**Escherichia coli fepE, Ferric enterobactin transport protein FepE**

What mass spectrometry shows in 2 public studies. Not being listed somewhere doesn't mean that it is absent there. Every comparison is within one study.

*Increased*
* uropathogenic Escherichia coli CFT073 cells grown in MOPS glucose minimal medium | fur deletion vs wild type, anaerobic growth | 7.3x (n=3)
* uropathogenic Escherichia coli CFT073 cells grown in MOPS glucose minimal medium | fur ryhB double deletion vs wild type, anaerobic growth | 13x (n=3)
* uropathogenic Escherichia coli CFT073 cells grown in MOPS glucose minimal medium | fur ryhB double deletion vs wild type, aerobic growth | 8.4x (n=3)
* uropathogenic Escherichia coli CFT073 cells grown in MOPS glucose minimal medium | aerobic vs anaerobic growth, wild type | 2.3x (n=3)

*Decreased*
* Escherichia coli ATCC 25922 cultures in LB medium | recA deletion vs wild type, both treated with ciprofloxacin | 1.6x (n=6)